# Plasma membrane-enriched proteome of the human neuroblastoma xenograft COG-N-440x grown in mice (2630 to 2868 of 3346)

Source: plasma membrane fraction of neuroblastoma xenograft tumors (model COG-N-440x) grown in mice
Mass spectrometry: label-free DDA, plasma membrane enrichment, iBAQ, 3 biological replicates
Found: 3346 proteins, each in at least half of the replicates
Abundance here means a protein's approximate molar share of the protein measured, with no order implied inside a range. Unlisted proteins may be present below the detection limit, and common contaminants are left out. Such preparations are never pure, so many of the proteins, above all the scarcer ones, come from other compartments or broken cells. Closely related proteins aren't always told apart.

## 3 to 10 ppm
ABCB7, Iron-sulfur clusters transporter ABCB7, mitochondrial [O75027] | known location: mitochondrion
ABHD10, Palmitoyl-protein thioesterase ABHD10, mitochondrial [Q9NUJ1] | known location: mitochondrion
ABHD14B, Putative protein-lysine deacylase ABHD14B [Q96IU4] | known location: cytoplasm and nucleus
ACAP2, Arf-GAP with coiled-coil, ANK repeat and PH domain-containing protein 2 [Q15057] | known location: cell membrane and endosome membrane
ACTN1, Alpha-actinin-1 [P12814] | known location: cytoplasm and cytoskeleton
ADGRL1, Adhesion G protein-coupled receptor L1 [O94910] | known location: cell membrane and cell projection
ADGRL2, Adhesion G protein-coupled receptor L2 [O95490] | known location: postsynaptic cell membrane
ADO, 2-aminoethanethiol dioxygenase [Q96SZ5]
AHCYL1, S-adenosylhomocysteine hydrolase-like protein 1 [O43865] | known location: endoplasmic reticulum and cytoplasm
ALDH9A1, 4-trimethylaminobutyraldehyde dehydrogenase [P49189] | known location: cytoplasm and cytosol
ALG6, Dolichyl pyrophosphate Man9GlcNAc2 alpha-1,3-glucosyltransferase [Q9Y672] | known location: endoplasmic reticulum
ANKFY1, Rabankyrin-5 [Q9P2R3] | known location: cytoplasm and endosome membrane
AP2A1, AP-2 complex subunit alpha-1 [O95782] | known location: cell membrane and membrane
AP3S1, AP-3 complex subunit sigma-1 [Q92572] | known location: Golgi and cytoplasmic vesicle membrane
ARFGAP1, ADP-ribosylation factor GTPase-activating protein 1 [Q8N6T3] | known location: cytoplasm and Golgi
ARFGEF3, Brefeldin A-inhibited guanine nucleotide-exchange protein 3 [Q5TH69] | known location: cytoplasm and cytoplasmic vesicle
ARHGEF7, Rho guanine nucleotide exchange factor 7 [Q14155] | known location: cell junction and focal adhesion
ARIH2, E3 ubiquitin-protein ligase ARIH2 [O95376] | known location: nucleus and cytoplasm
ARMCX3, Armadillo repeat-containing X-linked protein 3 [Q9UH62] | known location: mitochondrion and cytoplasm
ARMH3, Armadillo-like helical domain-containing protein 3 [Q5T2E6] | known location: Golgi and cytoplasm
BABAM1, BRISC and BRCA1-A complex member 1 [Q9NWV8] | known location: cytoplasm and nucleus
BDH1, D-beta-hydroxybutyrate dehydrogenase, mitochondrial [Q02338] | known location: mitochondrion
BIN1, Myc box-dependent-interacting protein 1 [O00499] | known location: nucleus and cytoplasm
CAB39, Calcium-binding protein 39 [Q9Y376] | known location: cytoplasm
CANT1, Soluble calcium-activated nucleotidase 1 [Q8WVQ1] | known location: endoplasmic reticulum and Golgi
CAPN2, Calpain-2 catalytic subunit [P17655] | known location: cytoplasm and cell membrane
CCZ1/CCZ1B, Vacuolar fusion protein CCZ1 homolog [P86791] | known location: lysosome
CDC5L, Cell division cycle 5-like protein [Q99459] | known location: nucleus and cytoplasm
CDK17, Cyclin-dependent kinase 17 [Q00537]
CDKN2A, Cyclin-dependent kinase inhibitor 2A [P42771] | known location: cytoplasm and nucleus
CHN1, N-chimaerin [P15882]
CIAO1, Probable cytosolic iron-sulfur protein assembly protein CIAO1 [O76071] | known location: cytoplasm
CIP2A, Protein CIP2A [Q8TCG1] | known location: cytoplasm and chromosome
CLUH, Clustered mitochondria protein homolog [O75153] | known location: cytoplasm and cytoplasmic granule
CNNM2, Metal transporter CNNM2 [Q9H8M5] | known location: cell membrane
COASY, Bifunctional coenzyme A synthase [Q13057] | known location: cytoplasm and mitochondrion
CPSF7, Cleavage and polyadenylation specificity factor subunit 7 [Q8N684] | known location: nucleus and cytoplasm
CPXM1, Probable carboxypeptidase X1 [Q96SM3] | known location: secreted
CRYZL1, Quinone oxidoreductase-like protein 1 [O95825] | known location: early endosome
CSDE1, Cold shock domain-containing protein E1 [O75534] | known location: cytoplasm and stress granule
CSNK1G1, Casein kinase I isoform gamma-1 [Q9HCP0] | known location: cytoplasm
CSPG4, Chondroitin sulfate proteoglycan 4 [Q6UVK1] | known location: cell membrane and apical cell membrane
CSTF1, Cleavage stimulation factor subunit 1 [Q05048] | known location: nucleus
CTBP1, C-terminal-binding protein 1 [Q13363] | known location: cytoplasm and nucleus
CTBP2, C-terminal-binding protein 2 [P56545] | known location: nucleus and synapse
CTNNAL1, Alpha-catulin [Q9UBT7] | known location: cytoplasm and cytoskeleton
CXCR4, C-X-C chemokine receptor type 4 [P61073] | known location: cell membrane and cell junction
DCAF1, DDB1- and CUL4-associated factor 1 [Q9Y4B6] | known location: cytoplasm and nucleus
DCAF11, DDB1- and CUL4-associated factor 11 [Q8TEB1]
DCBLD2, Discoidin, CUB and LCCL domain-containing protein 2 [Q96PD2] | known location: membrane
DCLK1, Serine/threonine-protein kinase DCLK1 [O15075]
DCLK2, Serine/threonine-protein kinase DCLK2 [Q8N568] | known location: cytoplasm and cytoskeleton
DCTN4, Dynactin subunit 4 [Q9UJW0] | known location: cytoplasm and cytoskeleton
DEK, Protein DEK [P35659] | known location: nucleus
DNMT1, DNA (cytosine-5)-methyltransferase 1 [P26358] | known location: nucleus
DOCK10, Dedicator of cytokinesis protein 10 [Q96BY6] | known location: nucleus and cytoplasm
DOLK, Dolichol kinase [Q9UPQ8] | known location: endoplasmic reticulum
DRG2, Developmentally-regulated GTP-binding protein 2 [P55039] | known location: nucleus and cytoplasm
DUSP12, Dual specificity protein phosphatase 12 [Q9UNI6] | known location: nucleus and cytoplasm
EDC3, Enhancer of mRNA-decapping protein 3 [Q96F86] | known location: cytoplasm and p-body
EFL1, Elongation factor-like GTPase 1 [Q7Z2Z2]
EHD4, EH domain-containing protein 4 [Q9H223] | known location: early endosome membrane and recycling endosome membrane
ELAPOR2, Endosome/lysosome-associated apoptosis and autophagy regulator family member 2 [A8MWY0] | known location: cell membrane
EMB, Embigin [Q6PCB8] | known location: cell membrane and synapse
EML5, Echinoderm microtubule-associated protein-like 5 [Q05BV3] | known location: cytoplasm and cytoskeleton
EPS15, Epidermal growth factor receptor substrate 15 [P42566] | known location: cytoplasm and cell membrane
ERBIN, Erbin [Q96RT1] | known location: cell junction and hemidesmosome
ERMAP, Erythroid membrane-associated protein [Q96PL5] | known location: cell membrane and cytoplasm
ETFB, Electron transfer flavoprotein subunit beta [P38117] | known location: mitochondrion
EXOC5, Exocyst complex component 5 [O00471] | known location: cytoplasm and midbody
EXTL3, Exostosin-like 3 [O43909] | known location: endoplasmic reticulum and Golgi
FAM171A1, Protein FAM171A1 [Q5VUB5] | known location: cell membrane
FAM50A, Protein FAM50A [Q14320] | known location: nucleus
FAM8A1, Protein FAM8A1 [Q9UBU6] | known location: membrane
FBXL2, F-box/LRR-repeat protein 2 [Q9UKC9] | known location: membrane
FER, Tyrosine-protein kinase Fer [P16591] | known location: cytoplasm and cytoskeleton
FGG, Fibrinogen gamma chain [P02679] | known location: secreted
FKBP14, Peptidyl-prolyl cis-trans isomerase FKBP14 [Q9NWM8] | known location: endoplasmic reticulum
FKBP9, Peptidyl-prolyl cis-trans isomerase FKBP9 [O95302] | known location: endoplasmic reticulum
FMNL2, Formin-like protein 2 [Q96PY5] | known location: cytoplasm
FN1, Fibronectin [P02751] | known location: secreted and extracellular space
FNDC3A, Fibronectin type-III domain-containing protein 3A [Q9Y2H6] | known location: Golgi
FOXK1, Forkhead box protein K1 [P85037] | known location: nucleus and cytoplasm
FSTL1, Follistatin-related protein 1 [Q12841] | known location: secreted
FTSJ3, pre-rRNA 2'-O-ribose RNA methyltransferase FTSJ3 [Q8IY81] | known location: nucleus and nucleolus
FUBP3, Far upstream element-binding protein 3 [Q96I24] | known location: nucleus
FUT8, Alpha-(1,6)-fucosyltransferase [Q9BYC5] | known location: Golgi
FXR2, RNA-binding protein FXR2 [P51116] | known location: cytoplasm and cytoplasmic ribonucleoprotein granule
GEMIN4, Gem-associated protein 4 [P57678] | known location: cytoplasm and nucleus
GFM2, Ribosome-releasing factor 2, mitochondrial [Q969S9] | known location: mitochondrion
GGA2, ADP-ribosylation factor-binding protein GGA2 [Q9UJY4] | known location: Golgi and endosome membrane
GLA, Alpha-galactosidase A [P06280] | known location: lysosome
GNPTG, N-acetylglucosamine-1-phosphotransferase subunit gamma [Q9UJJ9] | known location: secreted and Golgi
GOT2, Aspartate aminotransferase, mitochondrial [P00505] | known location: mitochondrion and cell membrane
GPHN, Gephyrin [Q9NQX3] | known location: postsynaptic cell membrane and cell membrane
GRIK3, Glutamate receptor ionotropic, kainate 3 [Q13003] | known location: cell membrane and postsynaptic cell membrane
GRK5, G protein-coupled receptor kinase 5 [P34947] | known location: cytoplasm and nucleus
HCFC1, Host cell factor 1 [P51610] | known location: cytoplasm and nucleus
HEXA, Beta-hexosaminidase subunit alpha [P06865] | known location: lysosome
HMBS, Porphobilinogen deaminase [P08397] | known location: cytoplasm and cytosol
ICA1, Islet cell autoantigen 1 [Q05084] | known location: cytoplasm and cytosol
IDE, Insulin-degrading enzyme [P14735] | known location: cytoplasm and cytosol
IQSEC1, IQ motif and SEC7 domain-containing protein 1 [Q6DN90] | known location: cytoplasm and nucleus
IRGQ, Immunity-related GTPase family Q protein [Q8WZA9] | known location: lysosome and cytoplasmic vesicle
ITGA5, Integrin alpha-5 [P08648] | known location: cell membrane and cell junction
KCMF1, E3 ubiquitin-protein ligase KCMF1 [Q9P0J7] | known location: cytoplasm and late endosome
KCTD10, BTB/POZ domain-containing adapter for CUL3-mediated RhoA degradation protein 3 [Q9H3F6] | known location: nucleus
KIDINS220, Kinase D-interacting substrate of 220 kDa [Q9ULH0] | known location: membrane and late endosome
KIF26B, Kinesin-like protein KIF26B [Q2KJY2] | known location: cytoplasm and cytoskeleton
KLC2, Kinesin light chain 2 [Q9H0B6] | known location: cytoplasm and cytoskeleton
KNSTRN, Small kinetochore-associated protein [Q9Y448] | known location: nucleus and chromosome
LAP3, Cytosol aminopeptidase [P28838] | known location: cytoplasm
LIG3, DNA ligase 3 [P49916] | known location: mitochondrion and nucleus
LIMA1, LIM domain and actin-binding protein 1 [Q9UHB6] | known location: cytoplasm and cell junction
LSM14B, Protein LSM14 homolog B [Q9BX40] | known location: cytoplasm and cytoplasmic ribonucleoprotein granule
MACF1, Microtubule-actin cross-linking factor 1, isoforms 1/2/3/4/5 [Q9UPN3] | known location: cytoplasm and cytoskeleton
MACO1, Macoilin [Q8N5G2] | known location: nucleus and cell projection
MAN2B1, Lysosomal alpha-mannosidase [O00754] | known location: lysosome
MAP2K4, Dual specificity mitogen-activated protein kinase kinase 4 [P45985] | known location: cytoplasm and nucleus
MAPK14, Mitogen-activated protein kinase 14 [Q16539] | known location: cytoplasm and nucleus
MBOAT2, Membrane-bound glycerophospholipid O-acyltransferase 2 [Q6ZWT7] | known location: endoplasmic reticulum
MEGF9, Multiple epidermal growth factor-like domains protein 9 [Q9H1U4] | known location: membrane
MFN2, Mitofusin-2 [O95140] | known location: mitochondrion
MOSPD2, Motile sperm domain-containing protein 2 [Q8NHP6] | known location: endoplasmic reticulum
MRPL4, Large ribosomal subunit protein uL4m [Q9BYD3] | known location: mitochondrion
MRPL44, Large ribosomal subunit protein mL44 [Q9H9J2] | known location: mitochondrion
MRPS27, Small ribosomal subunit protein mS27 [Q92552] | known location: cytoplasm and mitochondrion
MTREX, Exosome RNA helicase MTR4 [P42285] | known location: nucleus and nucleoplasm
MTX3, Metaxin-3 [Q5HYI7] | known location: mitochondrion
MYBBP1A, Myb-binding protein 1A [Q9BQG0] | known location: cytoplasm and nucleus
MYO1D, Unconventional myosin-Id [O94832] | known location: cytoplasm and perikaryon
MYO6, Unconventional myosin-VI [Q9UM54] | known location: Golgi and nucleus
NCBP1, Nuclear cap-binding protein subunit 1 [Q09161] | known location: nucleus and cytoplasm
NECTIN1, Nectin-1 [Q15223] | known location: cell membrane and cell junction
NEDD4L, E3 ubiquitin-protein ligase NEDD4-like [Q96PU5] | known location: cytoplasm and Golgi
NF1, Neurofibromin [P21359] | known location: nucleus and nucleolus
NIBAN2, Protein Niban 2 [Q96TA1] | known location: cytoplasm and cytosol
NME3, Nucleoside diphosphate kinase 3 [Q13232] | known location: mitochondrion and cytoplasm
NMNAT2, Nicotinamide/nicotinic acid mononucleotide adenylyltransferase 2 [Q9BZQ4] | known location: Golgi and cytoplasmic vesicle membrane
NOLC1, Nucleolar and coiled-body phosphoprotein 1 [Q14978] | known location: nucleus and nucleolus
NOP58, Nucleolar protein 58 [Q9Y2X3] | known location: nucleus and nucleolus
NPTN, Neuroplastin [Q9Y639] | known location: cell membrane and postsynaptic density
NRCAM, Neuronal cell adhesion molecule [Q92823] | known location: cell membrane and cell projection
NUDCD3, NudC domain-containing protein 3 [Q8IVD9]
NUP107, Nuclear pore complex protein Nup107 [P57740] | known location: nucleus and nuclear pore complex
NUP133, Nuclear pore complex protein Nup133 [Q8WUM0] | known location: nucleus and nuclear pore complex
NUP214, Nuclear pore complex protein Nup214 [P35658] | known location: nucleus and nuclear pore complex
OGDH, 2-oxoglutarate dehydrogenase complex component E1 [Q02218] | known location: mitochondrion and nucleus
OS9, Protein OS-9 [Q13438] | known location: endoplasmic reticulum
OSBP, Oxysterol-binding protein 1 [P22059] | known location: cytoplasm and cytosol
OSBPL11, Oxysterol-binding protein-related protein 11 [Q9BXB4] | known location: late endosome membrane and Golgi
P3H1, Prolyl 3-hydroxylase 1 [Q32P28] | known location: endoplasmic reticulum and secreted
PAIP1, Polyadenylate-binding protein-interacting protein 1 [Q9H074] | known location: cytoplasm
PAM, Peptidyl-glycine alpha-amidating monooxygenase [P19021] | known location: cytoplasmic vesicle and secretory vesicle membrane
PAPOLA, Poly(A) polymerase alpha [P51003] | known location: cytoplasm and nucleus
PDHB, Pyruvate dehydrogenase E1 component subunit beta, mitochondrial [P11177] | known location: mitochondrion
PDZRN3, E3 ubiquitin-protein ligase PDZRN3 [Q9UPQ7] | known location: synapse and cytoplasm
PEX11B, Peroxisomal membrane protein 11B [O96011] | known location: peroxisome
PIGA, Phosphatidylinositol N-acetylglucosaminyltransferase subunit A [P37287] | known location: endoplasmic reticulum
PLOD3, Multifunctional procollagen lysine hydroxylase and glycosyltransferase LH3 [O60568] | known location: rough endoplasmic reticulum and endoplasmic reticulum
PLXND1, Plexin-D1 [Q9Y4D7] | known location: cell membrane and cell projection
POLD1, DNA polymerase delta catalytic subunit [P28340] | known location: nucleus
POLN, DNA polymerase nu [Q7Z5Q5] | known location: nucleus
PON1, Serum paraoxonase/arylesterase 1 [P27169] | known location: secreted and extracellular space
PON3, Serum paraoxonase/lactonase 3 [Q15166] | known location: secreted and extracellular space
PPM1E, Protein phosphatase 1E [Q8WY54] | known location: nucleus and cytoplasm
PPP2R5C, Serine/threonine-protein phosphatase 2A 56 kDa regulatory subunit gamma isoform [Q13362] | known location: nucleus and chromosome
PRKACB, cAMP-dependent protein kinase catalytic subunit beta [P22694] | known location: cytoplasm and cell membrane
PRKAR1A, cAMP-dependent protein kinase type I-alpha regulatory subunit [P10644] | known location: cell membrane
PSMG1, Proteasome assembly chaperone 1 [O95456] | known location: cytoplasm and endoplasmic reticulum
PSPC1, Paraspeckle component 1 [Q8WXF1] | known location: nucleus and nucleolus
PTCH1, Protein patched homolog 1 [Q13635] | known location: cell membrane
PTPN9, Tyrosine-protein phosphatase non-receptor type 9 [P43378] | known location: cytoplasm
PVR, Poliovirus receptor [P15151] | known location: cell membrane and secreted
PWP1, Periodic tryptophan protein 1 homolog [Q13610] | known location: nucleus and nucleolus
RAB15, Ras-related protein Rab-15 [P59190] | known location: cell membrane
RAB4B, Ras-related protein Rab-4B [P61018] | known location: cell membrane and early endosome membrane
RABGAP1, Rab GTPase-activating protein 1 [Q9Y3P9] | known location: cytoplasm and cytosol
RAI14, Ankycorbin [Q9P0K7] | known location: cytoplasm and cytoskeleton
RBM14, RNA-binding protein 14 [Q96PK6] | known location: nucleus and nucleolus
RBM4, RNA-binding protein 4 [Q9BWF3] | known location: nucleus and nucleolus
REEP6, Receptor expression-enhancing protein 6 [Q96HR9] | known location: endoplasmic reticulum and cytoplasmic vesicle
RETSAT, All-trans-retinol 13,14-reductase [Q6NUM9] | known location: endoplasmic reticulum
RNF130, E3 ubiquitin-protein ligase RNF130 [Q86XS8] | known location: membrane and cytoplasm
RPRD1B, Regulation of nuclear pre-mRNA domain-containing protein 1B [Q9NQG5] | known location: nucleus
RPS6KA3, Ribosomal protein S6 kinase alpha-3 [P51812] | known location: nucleus and cytoplasm
RRBP1, Ribosome-binding protein 1 [Q9P2E9] | known location: endoplasmic reticulum
RTN4RL2, Reticulon-4 receptor-like 2 [Q86UN3] | known location: cell membrane and membrane raft
SACS, Sacsin [Q9NZJ4] | known location: cytoplasm
SAMHD1, Deoxynucleoside triphosphate triphosphohydrolase SAMHD1 [Q9Y3Z3] | known location: nucleus and chromosome
SART3, Spliceosome associated factor 3, U4/U6 recycling protein [Q15020] | known location: nucleus and nucleoplasm
SCD5, Stearoyl-CoA desaturase 5 [Q86SK9] | known location: endoplasmic reticulum
SEC23IP, SEC23-interacting protein [Q9Y6Y8] | known location: cytoplasmic vesicle and copii-coated vesicle membrane
SEC24D, Protein transport protein Sec24D [O94855] | known location: cytoplasmic vesicle and copii-coated vesicle membrane
SEPHS1, Selenide, water dikinase 1 [P49903] | known location: cell membrane and nucleus
SESTD1, SEC14 domain and spectrin repeat-containing protein 1 [Q86VW0]
SF3A1, Splicing factor 3A subunit 1 [Q15459] | known location: nucleus
SFXN4, Sideroflexin-4 [Q6P4A7] | known location: mitochondrion
SLC25A46, Mitochondrial outer membrane protein SLC25A46 [Q96AG3] | known location: mitochondrion
SLC33A1, Acetyl-coenzyme A transporter 1 [O00400] | known location: endoplasmic reticulum
SLC43A3, Equilibrative nucleobase transporter 1 [Q8NBI5] | known location: basolateral cell membrane
SLC7A2, Cationic amino acid transporter 2 [P52569] | known location: cell membrane
SLIT1, Slit homolog 1 protein [O75093] | known location: secreted
SNRNP70, U1 small nuclear ribonucleoprotein 70 kDa [P08621] | known location: nucleus and nucleoplasm
SPG21, Maspardin [Q9NZD8] | known location: cytoplasm and cytosol
SRCIN1, SRC kinase signaling inhibitor 1 [Q9C0H9] | known location: cytoplasm and cytoskeleton
SREBF2, Sterol regulatory element-binding protein 2 [Q12772] | known location: endoplasmic reticulum and Golgi
ST6GAL1, Beta-galactoside alpha-2,6-sialyltransferase 1 [P15907] | known location: Golgi and secreted
STRN4, Striatin-4 [Q9NRL3] | known location: cytoplasm
STXBP2, Syntaxin-binding protein 2 [Q15833]
SUN1, SUN domain-containing protein 1 [O94901] | known location: nucleus
SYNPO2, Synaptopodin-2 [Q9UMS6] | known location: nucleus and cytoplasm
TBC1D10B, TBC1 domain family member 10B [Q4KMP7] | known location: cytoplasm and cell membrane
TBCC, Tubulin-specific chaperone C [Q15814] | known location: cytoplasm
THBS2, Thrombospondin-2 [P35442]
THUMPD1, THUMP domain-containing protein 1 [Q9NXG2]
TM9SF1, Transmembrane 9 superfamily member 1 [O15321] | known location: lysosome and cytoplasmic vesicle
TMPPE, Transmembrane protein with metallophosphoesterase domain [Q6ZT21] | known location: membrane
TOX4, TOX high mobility group box family member 4 [O94842] | known location: nucleus and chromosome
TPM1, Tropomyosin alpha-1 chain [P09493] | known location: cytoplasm and cytoskeleton
TRMT61A, tRNA (adenine(58)-N(1))-methyltransferase catalytic subunit TRMT61A [Q96FX7] | known location: nucleus
TSPYL5, Testis-specific Y-encoded-like protein 5 [Q86VY4]
TTC4, Tetratricopeptide repeat protein 4 [O95801] | known location: nucleus and nucleoplasm
TUBGCP3, Gamma-tubulin complex component 3 [Q96CW5] | known location: cytoplasm and cytoskeleton
TXNDC15, Thioredoxin domain-containing protein 15 [Q96J42] | known location: cell projection and cilium membrane
TYW1, S-adenosyl-L-methionine-dependent tRNA 4-demethylwyosine synthase TYW1 [Q9NV66]
UBAP2, Ubiquitin-associated protein 2 [Q5T6F2] | known location: nucleus and chromosome
UBR4, E3 ubiquitin-protein ligase UBR4 [Q5T4S7] | known location: cytoplasm and cytoskeleton
UBR7, Putative E3 ubiquitin-protein ligase UBR7 [Q8N806]
UGCG, Ceramide glucosyltransferase [Q16739] | known location: Golgi
USP10, Ubiquitin carboxyl-terminal hydrolase 10 [Q14694] | known location: cytoplasm and nucleus
USP11, Ubiquitin carboxyl-terminal hydrolase 11 [P51784] | known location: nucleus and cytoplasm
USP19, Ubiquitin carboxyl-terminal hydrolase 19 [O94966] | known location: endoplasmic reticulum
VPS18, Vacuolar protein sorting-associated protein 18 homolog [Q9P253] | known location: late endosome membrane and lysosome
VPS33A, Vacuolar protein sorting-associated protein 33A [Q96AX1] | known location: cytoplasmic vesicle and late endosome membrane
WASF1, Actin-binding protein WASF1 [Q92558] | known location: cytoplasm and cytoskeleton
YTHDF2, YTH domain-containing family protein 2 [Q9Y5A9] | known location: cytoplasm and cytosol
ZDHHC5, Palmitoyltransferase ZDHHC5 [Q9C0B5] | known location: cell membrane and synapse
ZYX, Zyxin [Q15942] | known location: cytoplasm and cytoskeleton